== Erythropoietin-induced phosphosite changes in mouse Ba/F3 cells expressing wild-type JAK2 (rows 1–239 of 2397) ==

Ba/F3 mouse pro-B cells expressing wild-type JAK2 were stimulated with erythropoietin (EPO) or left untreated. EPO binds its receptor and activates the associated JAK2, which triggers STAT, MAPK/ERK and PI3K-mTOR signalling. Phosphopeptides were enriched on TiO2 before mass spectrometry.

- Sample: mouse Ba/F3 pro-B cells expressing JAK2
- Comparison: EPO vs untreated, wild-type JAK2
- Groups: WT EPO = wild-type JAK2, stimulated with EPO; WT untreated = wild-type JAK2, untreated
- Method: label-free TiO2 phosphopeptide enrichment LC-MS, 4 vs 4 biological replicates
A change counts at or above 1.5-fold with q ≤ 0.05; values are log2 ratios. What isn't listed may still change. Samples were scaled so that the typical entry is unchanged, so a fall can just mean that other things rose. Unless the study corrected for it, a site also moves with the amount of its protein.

Of 10719 phosphorylation sites compared, 1244 were higher and 1153 lower in “WT EPO” than in “WT untreated”.

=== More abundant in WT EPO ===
Eukaryotic translation initiation factor 4 gamma 1 (Eif4g1 S708) [Q6NZJ6]: +8.3, 4/4 agree; Nucleophosmin (Npm1 S225) [Q61937]: +5.6, 4/4 agree; Mitotic deacetylase associated SANT domain protein (Mideas S915) [E9Q2I4]: +5.3, 3/3 agree; Zinc finger CCCH domain-containing protein 11A (Zc3h11a S743) [Q6NZF1]: +5.2, 4/4 agree; Eukaryotic translation initiation factor 4E-binding protein 1 (Eif4ebp1 S64) [Q60876]: +4.8, 4/4 agree; Fructose-bisphosphate aldolase A (Aldoa S36) [P05064]: +4.7, 4/4 agree; Ribosomal protein S6 kinase alpha-4 (Rps6ka4 S347) [Q9Z2B9]: +4.4, 4/4 agree; Sesquipedalian-2 (Pheta2 S181) [Q14B98]: +4.4, 4/4 agree; Protein polybromo-1 (Pbrm1 S13) [Q8BSQ9]: +4.3, 2/2 agree; Heterogeneous nuclear ribonucleoprotein A1 (Hnrnpa1 S95) [P49312]: +4.3, 4/4 agree; SR-related CTD-associated factor 11 (Scaf11 S843) [E9PZM7]: +4.2, 4/4 agree; Histone H2AX (H2ax S122) [P27661]: +4.2, 4/4 agree; Protein Spindly (Spdl1 T555) [Q923A2]: +4.0, 3/3 agree; Sin3 histone deacetylase corepressor complex component SDS3 (Suds3 S39) [Q8BR65]: +3.9, 4/4 agree.
DNA replication licensing factor MCM2 (Mcm2 Y137) [P97310]: +3.9, 4/4 agree; Proliferation marker protein Ki-67 (Mki67 S321) [E9PVX6]: +3.8, 3/3 agree; ATPase MORC2A (Morc2a S741) [Q69ZX6]: +3.8, 4/4 agree; Nucleolar protein 56 (Nop56 S528) [Q9D6Z1]: +3.7, 4/4 agree; WD repeat and HMG-box DNA-binding protein 1 (Wdhd1 S821) [P59328]: +3.6, 4/4 agree; Chloride channel CLIC-like protein 1 (Clcc1 S429 and/or S433) [Q99LI2]: +3.5, 4/4 agree; Gamma-adducin (Add3 S6) [Q9QYB5]: +3.5, 2/2 agree; General transcription factor IIF subunit 1 (Gtf2f1 T331) [Q3THK3]: +3.5, 4/4 agree; ADP-sugar pyrophosphatase (Nudt5 S10) [Q9JKX6]: +3.5, 4/4 agree; Zinc phosphodiesterase ELAC protein 2 (Elac2 S815) [Q80Y81]: +3.4, 4/4 agree; Zinc finger CCCH domain-containing protein 11A (Zc3h11a S741) [Q6NZF1]: +3.3, 4/4 agree; Branched-chain alpha-ketoacid dehydrogenase kinase (Bckdk S31) [O55028]: +3.3, 4/4 agree; Pericentrin (Pcnt S2838) [P48725]: +3.3, 3/3 agree; Small ribosomal subunit protein eS6 (Rps6 S235) [P62754]: +3.3, 4/4 agree.
Ppfia1 protein (Ppfia1 S238) [B2RXW8]: +3.2, 2/2 agree; Phosphatase and actin regulator 4 (Phactr4 S145) [Q501J7]: +3.2, 4/4 agree; Zinc finger CCCH domain-containing protein 11A (Zc3h11a S740) [Q6NZF1]: +3.1, 4/4 agree; Targeting protein for Xklp2 (Tpx2 S737) [A2APB8]: +3.1, 4/4 agree; Dedicator of cytokinesis protein 10 (Dock10 S1257) [Q8BZN6]: +3.1, 4/4 agree; Serine/threonine-protein kinase D2 (Prkd2 S198) [Q8BZ03]: +3.1, 3/3 agree; FYN-binding protein 1 (Fyb1 S663) [O35601]: +3.1, 3/3 agree; Nuclear cap-binding protein subunit 1 (Ncbp1 S22) [Q3UYV9]: +3.1, 4/4 agree; Serine/arginine repetitive matrix protein 2 (Srrm2 S1718 and/or S1720) [Q8BTI8]: +3.0, 3/3 agree; Probable ATP-dependent RNA helicase DDX17 (Ddx17 S492) [Q501J6]: +3.0, 4/4 agree; CapZ-interacting protein (Rcsd1 T243) [Q3UZA1]: +3.0, 4/4 agree; Ceramide synthase 2 (Cers2 T346) [Q924Z4]: +3.0, 4/4 agree; Signal recognition particle receptor subunit alpha (Srpra S295) [Q9DBG7]: +3.0, 4/4 agree; Acetyl-coenzyme A synthetase, cytoplasmic (Acss2 S30) [Q9QXG4]: +3.0, 4/4 agree.
RAS guanyl-releasing protein 2 (Rasgrp2 S554) [Q9QUG9]: +2.9, 4/4 agree; Condensin complex subunit 1 (Ncapd2 T1319) [Q8K2Z4]: +2.9, 3/3 agree; Ribonucleoside-diphosphate reductase subunit M2 (Rrm2 T33) [P11157]: +2.9, 3/3 agree; Protein Wiz (Wiz T1049) [O88286]: +2.9, 4/4 agree; Protein spinster homolog 3 (Spns3 T509) [Q9D232]: +2.9, 2/2 agree; SUN domain-containing protein 2 (Sun2 S12) [Q8BJS4]: +2.8, 4/4 agree; RAS guanyl-releasing protein 2 (Rasgrp2 S565) [Q9QUG9]: +2.8, 4/4 agree; Transforming acidic coiled-coil-containing protein 1 (Tacc1 S284) [Q6Y685]: +2.8, 4/4 agree; Nuclear envelope pore membrane protein POM 121 (Pom121 S352) [Q8K3Z9]: +2.8, 4/4 agree; Anion exchange protein (Slc4a7 S271) [Q8BTY2]: +2.8, 4/4 agree; Serine/arginine repetitive matrix protein 1 (Srrm1 S702) [Q52KI8]: +2.8, 4/4 agree; Protein lin-9 homolog (Lin9 S65) [Q8C735]: +2.8, 2/2 agree; Protein FAM83H (Fam83h S904) [Q148V8]: +2.8, 4/4 agree; Charged multivesicular body protein 2b (Chmp2b S187) [Q8BJF9]: +2.8, 4/4 agree.
DNA replication licensing factor MCM3 (Mcm3 S732) [P25206]: +2.7, 4/4 agree; Arginine/serine-rich protein PNISR (Pnisr S600) [A2AJT4]: +2.7, 4/4 agree; Histone deacetylase 1 (Hdac1 S423) [O09106]: +2.7, 4/4 agree; Phosphatase and actin regulator 4 (Phactr4 S148) [Q501J7]: +2.7, 4/4 agree.

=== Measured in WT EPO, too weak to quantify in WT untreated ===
Serine/arginine repetitive matrix protein 2 (Srrm2 T251) [Q8BTI8]: 4/4 replicates; Nuclear ubiquitous casein and cyclin-dependent kinase substrate 1 (Nucks1 S79) [Q80XU3]: 4/4 replicates; Nuclear ubiquitous casein and cyclin-dependent kinase substrate 1 (Nucks1 S58) [Q80XU3]: 4/4 replicates; SR-related CTD-associated factor 11 (Scaf11 S905) [E9PZM7]: 4/4 replicates; CD2 antigen cytoplasmic tail-binding protein 2 (Cd2bp2 S196) [Q9CWK3]: 4/4 replicates; Splicing factor 3B subunit 1 (Sf3b1 T248) [Q99NB9]: 4/4 replicates; Serine/arginine repetitive matrix protein 1 (Srrm1 S704) [Q52KI8]: 4/4 replicates; Phosphatidylinositol 4-kinase beta (Pi4kb S428) [Q8BKC8]: 4/4 replicates; PHD finger protein 6 (Phf6 S204) [Q9D4J7]: 4/4 replicates; Sequestosome-1 (Sqstm1 S334) [Q64337]: 4/4 replicates; Polypyrimidine tract-binding protein 3 (Ptbp3 S27) [Q8BHD7]: 4/4 replicates; Transcriptional regulator ATRX (Atrx S1090) [Q61687]: 4/4 replicates; Sperm-associated antigen 7 (Spag7 S219) [Q7TNE3]: 4/4 replicates; ATPase MORC2A (Morc2a S737) [Q69ZX6]: 4/4 replicates; Serine/arginine repetitive matrix protein 2 (Srrm2 S505 and/or S507) [Q8BTI8]: 4/4 replicates; Rab11 family-interacting protein 1 (Rab11fip1 S383) [Q9D620]: 4/4 replicates; Arginine and glutamate-rich protein 1 (Arglu1 S60) [Q3UL36]: 4/4 replicates; Ribosomal protein S6 kinase alpha-4 (Rps6ka4 S343) [Q9Z2B9]: 4/4 replicates; ATP-dependent RNA helicase DHX8 (Dhx8 S250 and/or S252 and/or S254) [A2A4P0]: 4/4 replicates; Mitotic deacetylase associated SANT domain protein (Mideas S988) [E9Q2I4]: 4/4 replicates; Anillin (Anln S66) [Q8K298]: 4/4 replicates; Serine/threonine-protein kinase OSR1 (Oxsr1 S325) [Q6P9R2]: 4/4 replicates; Ubiquitin-associated protein 2-like (Ubap2l S513) [Q80X50]: 4/4 replicates; Translocon-associated protein subunit alpha (Ssr1 S281) [Q9CY50]: 4/4 replicates; Programmed cell death protein 4 (Pdcd4 S76) [Q61823]: 4/4 replicates.
RNA-binding protein 15 (Rbm15 S127) [Q0VBL3]: 4/4 replicates; Nuclear factor of activated T-cells, cytoplasmic 1 (Nfatc1 S243) [O88942]: 4/4 replicates; DNA-directed RNA polymerase II subunit RPB1 (Polr2a S1815) [P08775]: 4/4 replicates; Coiled-coil domain-containing protein 86 (Ccdc86 S161) [Q9JJ89]: 4/4 replicates; Formin-like protein 1 (Fmnl1 S184) [Q9JL26]: 4/4 replicates; Centrosomal protein of 170 kDa (Cep170 S378) [Q6A065]: 4/4 replicates; DENN domain containing 4A (Dennd4a S1584) [E9Q8V6]: 4/4 replicates; Histone deacetylase complex subunit SAP130 (Sap130 S683) [Q8BIH0]: 4/4 replicates; Putative helicase MOV-10 (Mov10 S970) [P23249]: 4/4 replicates; Transcription factor 20 (Tcf20 S1363) [Q9EPQ8]: 4/4 replicates; Thyroid hormone receptor-associated protein 3 (Thrap3 S734) [Q569Z6]: 4/4 replicates; Zinc finger C3HC-type protein 1 (Zc3hc1 S369) [Q80YV2]: 4/4 replicates; Mitogen-activated protein kinase 3 (Mapk3 T203 and/or Y205) [Q63844]: 4/4 replicates; RNA-binding protein 15 (Rbm15 S51) [Q0VBL3]: 4/4 replicates; Serine/arginine repetitive matrix protein 2 (Srrm2 S1822) [Q8BTI8]: 4/4 replicates; CLOCK-interacting pacemaker (Cipc S218) [Q8R0W1]: 4/4 replicates; GTP cyclohydrolase 1 (Gch1 S51) [Q05915]: 4/4 replicates; Coatomer subunit alpha (Copa S402) [Q8CIE6]: 4/4 replicates; Serine/arginine repetitive matrix protein 2 (Srrm2 T2537) [Q8BTI8]: 4/4 replicates; Nuclear receptor corepressor 2 (Ncor2 S1016) [Q9WU42]: 4/4 replicates; CLOCK-interacting pacemaker (Cipc S215) [Q8R0W1]: 4/4 replicates; Formin-binding protein 4 (Fnbp4 S791) [Q6ZQ03]: 4/4 replicates; Protein phosphatase inhibitor 2 (Ppp1r2 S123) [Q9DCL8]: 4/4 replicates; Lysine-specific demethylase 3B (Kdm3b S279) [Q6ZPY7]: 4/4 replicates; Serine/arginine repetitive matrix protein 2 (Srrm2 S1418) [Q8BTI8]: 4/4 replicates.
Nuclear pore complex protein Nup98-Nup96 (Nup98 T1771) [Q6PFD9]: 4/4 replicates; Serine/arginine repetitive matrix protein 2 (Srrm2 S1518) [Q8BTI8]: 4/4 replicates; Ubinuclein-2 (Ubn2 S570) [Q80WC1]: 4/4 replicates; Zinc finger protein 655 (Znf655 S80) [Q9CZP3]: 4/4 replicates; FACT complex subunit SSRP1 (Ssrp1 S671) [Q08943]: 4/4 replicates; Cdc42-interacting protein 4 (Trip10 S507) [Q8CJ53]: 4/4 replicates; Protein FAM117B (Fam117b S148) [Q3U3E2]: 4/4 replicates; Transcription intermediary factor 1-alpha (Trim24 S655) [Q64127]: 4/4 replicates; Signal transducer and activator of transcription 5A (Stat5a Y694) [P42230]: 4/4 replicates; Transducin-like enhancer protein 4 (Tle4 S292) [Q62441]: 4/4 replicates.

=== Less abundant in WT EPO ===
DNA replication licensing factor MCM4 (Mcm4 S32) [P49717]: -7.0, 4/4 agree; Serine/arginine repetitive matrix protein 2 (Srrm2 S561) [Q8BTI8]: -6.2, 2/2 agree; Serine/arginine repetitive matrix protein 2 (Srrm2 S563) [Q8BTI8]: -6.2, 2/2 agree; Serine/arginine repetitive matrix protein 2 (Srrm2 S559) [Q8BTI8]: -6.2, 2/2 agree; Sorting nexin-17 (Snx17 S415) [Q8BVL3]: -4.8, 3/3 agree; Tyrosine-protein kinase BAZ1B (Baz1b S189) [Q9Z277]: -4.6, 2/2 agree; Heterogeneous nuclear ribonucleoprotein D0 (Hnrnpd S82) [Q60668]: -4.1, 3/3 agree; Corepressor interacting with RBPJ 1 (Cir1 S379) [Q9DA19]: -4.1, 4/4 agree; Centrosomal protein of 170 kDa (Cep170 S1155) [Q6A065]: -4.1, 3/3 agree; Peptidyl-prolyl cis-trans isomerase NIMA-interacting 4 (Pin4 S19) [Q9CWW6]: -4.1, 2/2 agree; DNA replication licensing factor MCM4 (Mcm4 S2) [P49717]: -3.9, 4/4 agree; Transcription factor E2F6 (E2f6 S254) [O54917]: -3.9, 2/2 agree; Serine/threonine-protein kinase MARK2 (Mark2 S390) [Q05512]: -3.9, 3/3 agree; Serine/arginine repetitive matrix protein 2 (Srrm2 S1376) [Q8BTI8]: -3.6, 4/4 agree; Protein CASC3 (Casc3 S123) [Q8K3W3]: -3.5, 2/2 agree; Serine/threonine-protein kinase WNK1 (Wnk1 S172) [P83741]: -3.4, 3/3 agree.
Protein polybromo-1 (Pbrm1 S14) [Q8BSQ9]: -3.4, 4/4 agree; Serine/threonine-protein kinase VRK3 (Vrk3 S108) [Q8K3G5]: -3.3, 4/4 agree; Splicing factor ESS-2 homolog (Ess2 T422 and/or S424) [O70279]: -3.3, 2/2 agree; RNA-binding protein 28 (Rbm28 S97) [Q8CGC6]: -3.2, 3/3 agree; Histone chaperone ASF1A (Asf1a S165) [Q9CQE6]: -3.2, 2/2 agree; Adenylyl cyclase-associated protein 1 (Cap1 S309) [P40124]: -3.2, 3/3 agree; Peptidyl-prolyl cis-trans isomerase G (Ppig S411) [A2AR02]: -3.2, 3/3 agree; UAP56-interacting factor (Fyttd1 S23) [Q91Z49]: -3.2, 2/2 agree; Rho GTPase-activating protein 6 (Arhgap6 S718) [O54834]: -3.2, 4/4 agree; Pleckstrin homology domain-containing family A member 2 (Plekha2 S401) [Q9ERS5]: -3.1, 4/4 agree; RNA polymerase-associated protein CTR9 homolog (Ctr9 S941) [Q62018]: -3.1, 4/4 agree; E3 ubiquitin-protein ligase MSL2 (Msl2 S447) [Q69ZF8]: -3.1, 4/4 agree; Cdc42 effector protein 4 (Cdc42ep4 S136) [Q9JM96]: -3.1, 3/3 agree; High mobility group protein HMG-I/HMG-Y (Hmga1 S44) [P17095]: -3.1, 4/4 agree; RNA-binding protein 3 (Rbm3 S133) [O89086]: -3.1, 2/2 agree; EH domain-binding protein 1 (Ehbp1 S442) [Q69ZW3]: -3.0, 4/4 agree.
Peptidyl-prolyl cis-trans isomerase G (Ppig S413) [A2AR02]: -3.0, 4/4 agree; Serine/threonine-protein kinase TAO3 (Taok3 S346 and/or S349) [Q8BYC6]: -3.0, 3/3 agree; Tyrosine-protein phosphatase non-receptor type 12 (Ptpn12 S673) [P35831]: -2.9, 4/4 agree; Ubiquitin carboxyl-terminal hydrolase 24 (Usp24 S1142) [B1AY13]: -2.9, 2/2 agree; High mobility group nucleosome-binding domain-containing protein 5 (Hmgn5 S167) [Q9JL35]: -2.8, 3/3 agree; Serine/arginine repetitive matrix protein 1 (Srrm1 S664) [Q52KI8]: -2.7, 4/4 agree; Ribosome-binding protein 1 (Rrbp1 S786) [Q99PL5]: -2.7, 4/4 agree; Rho guanine nucleotide exchange factor 2 (Arhgef2 S940) [Q60875]: -2.7, 4/4 agree; Microtubule-associated serine/threonine-protein kinase 3 (Mast3 S1217) [Q3U214]: -2.7, 4/4 agree; Spectrin beta chain, non-erythrocytic 1 (Sptbn1 T2316) [Q62261]: -2.7, 3/3 agree; Pre-mRNA-splicing factor CWC22 homolog (Cwc22 S38) [Q8C5N3]: -2.7, 4/4 agree; Cyclin-dependent kinase 9 (Cdk9 T186) [Q99J95]: -2.7, 4/4 agree; BCL2/adenovirus E1B 19 kDa protein-interacting protein 3 (Bnip3 S60) [O55003]: -2.7, 4/4 agree; Non-selective voltage-gated ion channel VDAC3 (Vdac3 T4) [Q60931]: -2.6, 4/4 agree; Poly(A) polymerase gamma (Papolg S651) [Q6PCL9]: -2.6, 4/4 agree; Protein strawberry notch homolog 1 (Sbno1 S695) [Q689Z5]: -2.6, 4/4 agree.
BUD13 homolog (Bud13 S161) [Q8R149]: -2.6, 2/2 agree; Spectrin beta chain, non-erythrocytic 1 (Sptbn1 T2319) [Q62261]: -2.5, 4/4 agree; Protein strawberry notch homolog 1 (Sbno1 S687 and/or S690 and/or S691) [Q689Z5]: -2.5, 3/3 agree; Phosphatidylinositol-3,5-bisphosphate 3-phosphatase MTMR2 (Mtmr2 S9) [Q9Z2D1]: -2.5, 4/4 agree; Arf-GAP domain and FG repeat-containing protein 1 (Agfg1 S181) [Q8K2K6]: -2.5, 4/4 agree; Serine/threonine-protein kinase SMG1 (Smg1 S3567) [Q8BKX6]: -2.5, 4/4 agree; FERM domain-containing protein 8 (Frmd8 S17) [Q3UFK8]: -2.5, 3/3 agree; Protein PRRC2C (Prrc2c T2625) [Q3TLH4]: -2.4, 3/3 agree; Serine/arginine repetitive matrix protein 1 (Srrm1 S655) [Q52KI8]: -2.4, 4/4 agree; Terminal nucleotidyltransferase 4B (Tent4b S50) [Q68ED3]: -2.4, 3/3 agree; Transmembrane protein 131 (Tmem131 S1337) [O70472]: -2.4, 2/2 agree.

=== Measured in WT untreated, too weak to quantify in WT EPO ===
Transcriptional regulator ATRX (Atrx S586) [Q61687]: 4/4 replicates; Phostensin (Ppp1r18 S234) [Q8BQ30]: 4/4 replicates; Serine/arginine repetitive matrix protein 2 (Srrm2 S875) [Q8BTI8]: 4/4 replicates; FERM domain-containing protein 8 (Frmd8 S20) [Q3UFK8]: 4/4 replicates; Nuclear factor of activated T-cells, cytoplasmic 1 (Nfatc1 S241) [O88942]: 4/4 replicates; Tyrosine-protein phosphatase non-receptor type 12 (Ptpn12 S603) [P35831]: 4/4 replicates; Choline-phosphate cytidylyltransferase A (Pcyt1a S321) [P49586]: 4/4 replicates; Endoplasmic reticulum transmembrane helix translocase (Atp13a1 S896) [Q9EPE9]: 4/4 replicates; Centrosomal protein of 170 kDa (Cep170 S1195 and/or S1200) [Q6A065]: 4/4 replicates; Rho guanine nucleotide exchange factor 2 (Arhgef2 S939) [Q60875]: 4/4 replicates; DNA replication complex GINS protein PSF2 (Gins2 S182) [Q9D600]: 4/4 replicates; Abl interactor 1 (Abi1 S231) [Q8CBW3]: 4/4 replicates; Biorientation of chromosomes in cell division protein 1-like 1 (Bod1l S2794 and/or S2797) [E9Q6J5]: 4/4 replicates; Putative ATP-dependent RNA helicase DHX57 (Dhx57 S301) [Q6P5D3]: 4/4 replicates; DDB1- and CUL4-associated factor 1 (Dcaf1 S978) [Q80TR8]: 4/4 replicates; ATPase family AAA domain-containing protein 5 (Atad5 S739) [Q4QY64]: 4/4 replicates; Nucleosome assembly protein 1-like 4 (Nap1l4 S7) [Q78ZA7]: 4/4 replicates; Serine/threonine-protein kinase tousled-like 1 (Tlk1 S134) [Q8C0V0]: 4/4 replicates; Histone deacetylase complex subunit SAP130 (Sap130 T415) [Q8BIH0]: 4/4 replicates.
Small acidic protein (Smap S145) [Q9R0P4]: 4/4 replicates; Fanconi anemia group J protein homolog (Brip1 S956) [Q5SXJ3]: 4/4 replicates; RNA-binding protein 33 (Rbm33 S816) [Q9CXK9]: 4/4 replicates; 3'-5' exoribonuclease 1 (Eri1 T18) [Q7TMF2]: 4/4 replicates; Ubiquitin-like modifier-activating enzyme 1 (Uba1 S835) [Q02053]: 4/4 replicates; Calcineurin-binding protein cabin-1 (Cabin1 S1702) [G3X8Q1]: 4/4 replicates; Heterochromatin protein 1-binding protein 3 (Hp1bp3 S76) [Q3TEA8]: 4/4 replicates; BMP-2-inducible protein kinase (Bmp2k T981) [Q91Z96]: 4/4 replicates; Bromodomain adjacent to zinc finger domain protein 1A (Baz1a S1370) [O88379]: 4/4 replicates; Serine/arginine repetitive matrix protein 1 (Srrm1 S412) [Q52KI8]: 4/4 replicates; C2 domain-containing protein 5 (C2cd5 T339) [Q7TPS5]: 4/4 replicates; Microtubule-associated serine/threonine-protein kinase 3 (Mast3 S1229) [Q3U214]: 4/4 replicates; Caspase-7 (Casp7 S17) [P97864]: 4/4 replicates; Tight junction protein 2 (Tjp2 S430) [Q9Z0U1]: 4/4 replicates; Dedicator of cytokinesis protein 11 (Dock11 S157) [A2AF47]: 4/4 replicates; Transmembrane and coiled-coil domains protein 1 (Tmcc1 S410) [Q69ZZ6]: 4/4 replicates; Spermatogenesis-associated serine-rich protein 2 (Spats2 S472) [Q8K1N4]: 4/4 replicates; ATP-dependent RNA helicase DDX24 (Ddx24 T856) [Q9ESV0]: 4/4 replicates; Janus kinase and microtubule-interacting protein 1 (Jakmip1 T467 and/or T470) [Q8BVL9]: 4/4 replicates.
Myocardin-related transcription factor A (Mrtfa S605) [Q8K4J6]: 4/4 replicates; Solute carrier family 52, riboflavin transporter, member 3 (Slc52a3 S266) [Q9D6X5]: 4/4 replicates; Transcription factor E2F4 (E2f4 T14) [Q8R0K9]: 4/4 replicates; Serine/arginine repetitive matrix protein 2 (Srrm2 S1749) [Q8BTI8]: 4/4 replicates; Axin-1 (Axin1 S485) [O35625]: 4/4 replicates; Nucleolar RNA helicase 2 (Ddx21 S192) [Q9JIK5]: 4/4 replicates; Myb-binding protein 1A (Mybbp1a S1219 and/or T1220) [Q7TPV4]: 4/4 replicates; Ankyrin repeat domain-containing protein 17 (Ankrd17 S2061) [Q99NH0]: 4/4 replicates; Family with sequence similarity 8, member A1 (Fam8a1 S27) [Q3URQ4]: 4/4 replicates; NK-tumor recognition protein (Nktr S862) [P30415]: 4/4 replicates; SH2 domain-containing protein 3C (Sh2d3c S164) [Q9QZS8]: 4/4 replicates; A-kinase anchor protein 9 (Akap9 S2448) [Q70FJ1]: 4/4 replicates; Signal-induced proliferation-associated 1-like protein 1 (Sipa1l1 S1078) [Q8C0T5]: 4/4 replicates; DNA-directed RNA polymerase II subunit RPB1 (Polr2a S1845) [P08775]: 4/4 replicates; Sperm flagellar 1 like (Spef1l S209) [Q3TNW9]: 4/4 replicates; Axin-1 (Axin1 T480) [O35625]: 4/4 replicates; DNA polymerase epsilon subunit 4 (Pole4 S25) [Q9CQ36]: 4/4 replicates; RNA-binding protein 25 (Rbm25 S678) [B2RY56]: 4/4 replicates; Microtubule-associated serine/threonine-protein kinase 3 (Mast3 S1156) [Q3U214]: 4/4 replicates.
Lamina-associated polypeptide 2, isoforms alpha/zeta (Tmpo S660) [Q61033]: 4/4 replicates; Splicing regulatory glutamine/lysine-rich protein 1 (Srek1 S486) [Q8BZX4]: 4/4 replicates; Tight junction protein ZO-3 (Tjp3 S103) [Q9QXY1]: 4/4 replicates.

EPO raises phosphorylation on translation regulators, including Eif4ebp1 S64, Rps6 S235 and Eif4g1 S708, and on the kinase Rps6ka4 S347, consistent with mTOR and ERK pathway activation. Two Mcm4 sites and several Srrm2 sites fall sharply.